Eif4ebp2, Eukaryotic translation initiation factor 4E-binding protein 2, Mus musculus

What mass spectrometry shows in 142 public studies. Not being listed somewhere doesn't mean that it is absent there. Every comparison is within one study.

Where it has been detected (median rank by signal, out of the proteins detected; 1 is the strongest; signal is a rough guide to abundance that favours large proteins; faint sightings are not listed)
neural progenitor cells — #930 of 6300 (1 study)
peritoneal macrophages — #1500 of 6800 (1 study)
olfactory bulb — #1400 of 5200 (2 studies, 550 to 2300)
cortex — #1800 of 6700 (1 study)
blood progenitor cells — #2100 of 8300 (1 study)
preMegE bone marrow progenitors — #1600 of 4200 (1 study)
CD4+ T cells — #1900 of 6100 (3 studies, 1600 to 3500)
neural stem cells — #1400 of 3100 (1 study)
pancreatic epithelial cells — #1900 of 5400 (1 study)
preCFU-E bone marrow progenitors — #1700 of 4400 (1 study)
AML cells — #2000 of 5600 (1 study)
hematopoietic progenitor cells — #2200 of 6600 (1 study)
CD8+ T cells — #2300 of 7100 (5 studies, 1500 to 3200)
skeletal muscle — #2400 of 7500 (2 studies, 1400 to 3500)
brain endothelial cells — #2200 of 4900 (2 studies, 2100 to 2200)
bone marrow monocytes — #2000 of 4100 (1 study)
pancreatic cancer cells — #2600 of 7100 (1 study)
embryonic cerebral cortex — #2500 of 6200 (2 studies, 860 to 4200)
prostate — #1800 of 3100 (2 studies)
corpus callosum — #2200 of 4500 (1 study)
splenic red pulp macrophages — #2700 of 6400 (1 study)
epididymal white adipose tissue — #2300 of 4800 (1 study)
Ba/F3 cells — #2500 of 5300 (2 studies, 1700 to 3400)
cortical neurons — #2700 of 6000 (3 studies, 2400 to 3300)
colon — #3400 of 9400 (2 studies, 2800 to 4000)
cecum — #2300 of 4200 (1 study)
naive CD4+ T cells — #2000 of 3100 (1 study)
liver — #2900 of 6400 (21 studies, middle half 2800 to 3800)
retina — #3200 of 7700 (1 study)
embryo head — #3100 of 7400 (1 study)
NIH-3T3 cells — #2800 of 5700 (1 study)
thymus — #2800 of 5700 (2 studies, 1900 to 3700)
spermatogonia — #3200 of 7300 (1 study)
striatum — #2800 of 5700 (3 studies, 2600 to 3200)
Hoxb8 progenitor cells — #2600 of 4800 (1 study)
bone marrow pro/pre-B cells — #2500 of 4200 (1 study)
cerebellum — #3000 of 6300 (2 studies, 2000 to 4000)
pluripotent stem cells — #3200 of 7000 (1 study)
BV-2 cells — #3300 of 7100 (2 studies, 1700 to 4900)
blood basophils — #2400 of 3700 (1 study)
heart — #2700 of 4700 (2 studies, 2000 to 3400)
glomeruli — #4100 of 9700 (1 study)
marginal zone B cells — #2900 of 4900 (1 study)
IMG microglial cells — #3700 of 7700 (2 studies, 3600 to 3700)
splenic marginal zone B cells — #2900 of 4900 (1 study)
ovary — #3800 of 7900 (1 study)
hippocampus — #3500 of 6600 (7 studies, 1900 to 4700)
embryonic stem cells — #3000 of 4900 (10 studies, middle half 2800 to 3500)
T cells — #3600 of 6800 (2 studies, 3300 to 3900)
mast cells — #3600 of 6600 (1 study)
cytotoxic T cells — #3600 of 6600 (3 studies, 3400 to 4600)
spleen — #4000 of 7800 (4 studies, 1700 to 5200)
microglia — #3700 of 6300 (5 studies, 3100 to 5000)
hypothalamus — #3900 of 6700 (2 studies, 3000 to 4700)
MutuDC cells — #3800 of 6400 (1 study)
femur — #3900 of 6200 (1 study)
spermatocytes — #4200 of 7000 (1 study)
spinal cord macrophages — #4600 of 8400 (1 study)
cerebral cortex — #4400 of 7100 (2 studies, 4100 to 4600)
lung — #4200 of 6300 (3 studies, 3900 to 4700)
astrocytes — #4200 of 6200 (1 study)
cardiac outflow tract — #4200 of 6200 (1 study)
kidney — #4400 of 6800 (3 studies, 570 to 6000)
bone marrow inflammatory monocytes — #4400 of 6700 (1 study)
kidney tubules — #4400 of 6600 (1 study)
brain — #4800 of 7600 (4 studies, 2500 to 6200)
B16-F10 cells — #4700 of 7400 (1 study)
kidney glomerulus — #5800 of 8800 (1 study)
thalamus — #6000 of 8800 (1 study)

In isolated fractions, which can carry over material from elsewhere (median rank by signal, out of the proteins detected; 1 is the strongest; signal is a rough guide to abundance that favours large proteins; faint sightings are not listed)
brain microvessels, microvascular fragments — #2600 of 9100 (1 study)

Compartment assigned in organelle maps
cytoplasm — liver

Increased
primary B cells from mouse lymph nodes | activated vs naive | 5.2× (n=3)
B cells purified from lymph nodes of adult C57BL/6 mice | anti-IgM + anti-CD40 (40 h) vs naive | 1.8× (n=3)
mouse E14Tg2a embryonic stem cells | serum/LIF steady state vs 2iL ground state | 2.1× (n=3)
mouse E14Tg2a embryonic stem cells | epiblast-like stem cells (72 h) vs 2iL ground state | 2.1× (n=3)
mouse embryonic stem cell-derived gastruloids | 96 h vs 0 h | quantified only in 96 h (n=3)
medium conditioned for 24 h by gonadal white adipose tissue adipocytes from high-fat-diet-fed mice | medium from Atg7 knockout adipocytes vs medium from wild type adipocytes, both on high-fat diet | 2× (n=4)
mouse MBEC4 brain microvascular endothelial cells | GCN2iB vs DMSO, in normal arginine medium | 1.5× (n=3)
subcutaneous white adipose tissue of male C57BL/6J mice | cold (5 °C) vs thermoneutral (30 °C), 3 weeks | 1.5× (n=5)

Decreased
CD19+ B cells sorted from lymph nodes of adult C57BL/6 mice | LPS and IL-4 (24 h) vs naive | quantified only in naive (n=3)
splenic CD23+ B cells from mice, purified and stimulated in vitro | TLR9 ligand added vs none, in Rock1 knockout B cells stimulated with anti-IgM and anti-CD40 | 1.4× (n=4)
B cells purified from lymph nodes of adult C57BL/6 mice | anti-CD40 + IL-4 (40 h) vs naive | 2.9× (n=3)
mouse Ba/F3 cells expressing FLT3-ITD with the insertion in the juxtamembrane domain | quizartinib (24 h) vs untreated | 1.7× (n=4)
single pre-implantation mouse embryos | FOXO inhibitor vs none, both with L-carnitine under mTOR inhibitor for 5 days | quantified only in 5 d mTORi + carnitine (n=5)
brain of C57BL/6J mice | 4 weeks vs 1 week of age | 1.6× (n=9)
primary CD4+ T cells from mice transduced with an empty vector | CD3/CD28 activation for 24 h vs non-stimulated, empty vector | 2.8× (n=4)
primary CD4+ T cells from mice transduced with an empty vector | CD3/CD28 activation for 48 h vs non-stimulated, empty vector | 3.9× (n=4)
immortalized mouse embryonic fibroblasts | Clpp knockout plus Lonp1 knockdown vs control | 1.8× (n=3)
neutrophils differentiated from mouse Hoxb8 cells for 4 days vs mouse Hoxb8 cell-derived progenitors, before differentiation | day 4 neutrophils vs day 0 progenitors, control cells | quantified only in d0 control (n=3)
immortalized bone-marrow-derived macrophages from mice | extracellular Kdo2-lipid A (1 ng/mL, 24 h) vs untreated | quantified only in Untreated (n=3)
immortalized bone-marrow-derived macrophages from mice | transfected Kdo2-lipid A (1 ng/mL, 24 h) vs untreated | quantified only in Untreated (n=3)
immortalized bone-marrow-derived macrophages from mice | Pam3CSK4 priming then transfected Kdo2-lipid A vs untreated | quantified only in Untreated (n=3)
immortalized bone-marrow-derived macrophages from mice | Pam3CSK4 priming then transfected lipid IVa vs untreated | quantified only in Untreated (n=3)
kidney of C57BL/6J mice | 4 weeks vs 1 week of age | 4.1× (n=10)
mouse MBEC4 brain microvascular endothelial cells | low arginine vs normal arginine medium, both with DMSO | 1.6× (n=3)
mouse MBEC4 brain microvascular endothelial cells | low arginine vs normal arginine medium, both with GCN2iB | 1.7× (n=3)
pancreas of C57BL/6J mice | high-fat diet vs low-fat diet | 3.6× (n=12)
primary hepatocytes isolated from liver of adult male C57BL/6NTac mice and 2D-cultured vs liver of adult male C57BL/6NTac mice | 24 h 2D culture of primary hepatocytes vs whole liver | 5.8× (n=8)

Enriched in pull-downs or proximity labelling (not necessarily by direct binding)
biotin-phenol proximity-labeled streptavidin pull-downs from AAV-infected primary mouse cortical neurons | APEX2-CDK3 proximity labeling vs control AAV | 3.3× (n=3)
nucleic acid affinity pull-downs from lysates of mouse RAW 264.7 macrophages | 5' cap0 ssRNA vs 5' hydroxyl ssRNA | quantified only in ssRNA-CAP0 (n=4)
nucleic acid affinity pull-downs from lysates of mouse RAW 264.7 macrophages | 5' cap1 ssRNA vs 5' hydroxyl ssRNA | quantified only in ssRNA-CAP1 (n=4)
nucleic acid affinity pull-downs from lysates of mouse RAW 264.7 macrophages | 5' cap0 dsRNA vs 5' hydroxyl dsRNA | quantified only in dsRNA-CAP0 (n=4)

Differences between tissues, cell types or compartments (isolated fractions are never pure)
Mus musculus bone marrow monocytes | CD11b-high vs CD11b-low precursors, both from control mice | 1.6× higher (n=4)
Mus musculus | isolated brain endothelial cells vs full brain tissue | 3.3× higher (n=4)
Mus musculus | Lgr5-high cells vs Lgr5-low cells | 3.2× higher (n=12)
Mus musculus | thymus vs spleen | quantified only in thymus (n=3)

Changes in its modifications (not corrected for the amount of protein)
S2 phosphorylation (P70445): 3T3-L1 adipocytes differentiated in culture from fibroblasts | BCNU and auranofin (2 h) vs untreated, both stimulated with insulin | 2.4× lower (n=4)
S2 phosphorylation (P70445): mouse 3T3-L1 adipocytes differentiated in culture | insulin (100 nM, 10 min) vs no insulin, in MPQ-treated cells | quantified only in MPQ insulin (n=4)
S4 phosphorylation (P70445): 3T3-L1 adipocytes differentiated in culture from fibroblasts | insulin stimulation vs no insulin, both untreated | quantified only in control insulin (n=4)
S4 phosphorylation (P70445): mouse 3T3-L1 adipocytes differentiated in culture | insulin (100 nM, 10 min) vs no insulin, in control cells | quantified only in control insulin (n=6)
S4 phosphorylation (P70445): mouse 3T3-L1 adipocytes differentiated in culture | insulin (100 nM, 10 min) vs no insulin, in dexamethasone-treated cells | quantified only in dex insulin (n=4)
S65 phosphorylation (P70445): 3T3-L1 adipocytes differentiated in culture from fibroblasts | BCNU and auranofin (2 h) vs untreated, both stimulated with insulin | 1.8× lower (n=4)
S65 phosphorylation (P70445): 3T3-L1 adipocytes differentiated in culture from fibroblasts | insulin stimulation vs no insulin, both untreated | 29× higher (n=4)
S65 phosphorylation (P70445): mouse 3T3-L1 adipocytes differentiated in culture | insulin (100 nM, 10 min) vs no insulin, in control cells | 3.3× higher (n=6)
S65 phosphorylation (P70445): mouse 3T3-L1 adipocytes differentiated in culture | insulin (100 nM, 10 min) vs no insulin, in TNF-treated cells | 2.2× higher (n=4)
S65 phosphorylation (P70445): mouse 3T3-L1 adipocytes differentiated in culture | insulin (100 nM, 10 min) vs no insulin, in MPQ-treated cells | 2.9× higher (n=4)
S65 phosphorylation (P70445): mouse 3T3-L1 adipocytes differentiated in culture | insulin (100 nM, 10 min) vs no insulin, in antimycin A-treated cells | 3.2× higher (n=4)
S65 phosphorylation (P70445): mouse 3T3-L1 adipocytes differentiated in culture | dexamethasone vs untreated, both unstimulated | 1.8× higher (n=4)
S65 phosphorylation (P70445): mouse Ba/F3 pro-B cells expressing JAK2 | JAK2 V617F vs wild-type JAK2, both untreated | 6.6× higher (n=4)
S65 phosphorylation (P70445): mouse Ba/F3 pro-B cells expressing JAK2 | EPO vs untreated, wild-type JAK2 | 2.5× higher (n=4)
S65 phosphorylation (P70445): mouse Ba/F3 pro-B cells expressing JAK2 V617F | MEK inhibitor vs DMSO | quantified only in DMSO (n=4)
S65 phosphorylation (P70445): ULK1/ULK2 double knockout mouse embryonic fibroblasts | HBSS starvation (1 h) vs fed DMEM, in ULK1-re-expressing cells | 10× lower (n=5)
S65 phosphorylation (P70445): mouse embryonic stem cells (E14TG2a) differentiated towards epiblast-like cells | 6 h of epiblast-like cell induction vs untreated | 18× higher (n=4)
S65 phosphorylation (P70445): isolated pancreatic islets of mice | norepinephrine (30 min) vs untreated | 1.5× lower (n=3)
S65 and/or T70 phosphorylation (P70445): quiescent primary lung fibroblasts from mice, grown to confluence in culture | 32 °C vs 37 °C, both in 350 mOsm/l medium | 1.4× lower (n=2)
T37 phosphorylation (P70445): mouse Ba/F3 cells expressing FLT3-ITD with the insertion in the juxtamembrane domain | quizartinib (24 h) vs untreated | 3.1× lower (n=4)
T37 phosphorylation (P70445): ULK1/ULK2 double knockout mouse embryonic fibroblasts | HBSS starvation (1 h) vs fed DMEM, in ULK1-re-expressing cells | 7× lower (n=5)
T37 phosphorylation (P70445): mouse embryonic stem cells grown in SILAC medium | etoposide (0.5 µM, 4 h) vs untreated | 1.6× lower (n=2)
T37 phosphorylation (P70445): mouse NMuMG mammary epithelial cells stably expressing the indicated construct | Fgfr2 lacking exon 18 vs full-length Fgfr2 | quantified only in Fgfr2-dE18 (n=4)
T46 phosphorylation (P70445): 3T3-L1 adipocytes differentiated in culture from fibroblasts | insulin stimulation vs no insulin, both untreated | 45× higher (n=4)
T46 phosphorylation (P70445): ULK1/ULK2 double knockout mouse embryonic fibroblasts | HBSS starvation (1 h) vs fed DMEM, in ULK1-re-expressing cells | 9.3× lower (n=5)
T70 phosphorylation (P70445): 3T3-L1 adipocytes differentiated in culture from fibroblasts | BCNU and auranofin (2 h) vs untreated, both stimulated with insulin | 1.6× lower (n=4)
T70 phosphorylation (P70445): 3T3-L1 adipocytes differentiated in culture from fibroblasts | insulin stimulation vs no insulin, both untreated | 12× higher (n=4)
T70 phosphorylation (P70445): mouse 3T3-L1 adipocytes differentiated in culture | insulin (100 nM, 10 min) vs no insulin, in control cells | 36× higher (n=6)
T70 phosphorylation (P70445): mouse 3T3-L1 adipocytes differentiated in culture | insulin (100 nM, 10 min) vs no insulin, in chronic insulin-treated cells | 34× higher (n=4)
T70 phosphorylation (P70445): mouse 3T3-L1 adipocytes differentiated in culture | insulin (100 nM, 10 min) vs no insulin, in dexamethasone-treated cells | 15× higher (n=4)
T70 phosphorylation (P70445): mouse 3T3-L1 adipocytes differentiated in culture | insulin (100 nM, 10 min) vs no insulin, in TNF-treated cells | 37× higher (n=4); this study has 2 more such comparisons
T70 phosphorylation (P70445): mouse Ba/F3 pro-B cells expressing JAK2 | JAK2 V617F vs wild-type JAK2, both untreated | 6.2× higher (n=4)
T70 phosphorylation (P70445): mouse Ba/F3 pro-B cells expressing JAK2 V617F | MEK inhibitor vs DMSO | quantified only in DMSO (n=4)
T70 phosphorylation (P70445): ULK1/ULK2 double knockout mouse embryonic fibroblasts | HBSS starvation (1 h) vs fed DMEM, in ULK1-re-expressing cells | 7.9× lower (n=5)
T70 phosphorylation (P70445): mouse embryonic stem cells (E14TG2a) differentiated towards epiblast-like cells | 6 h of epiblast-like cell induction vs untreated | 17× higher (n=4)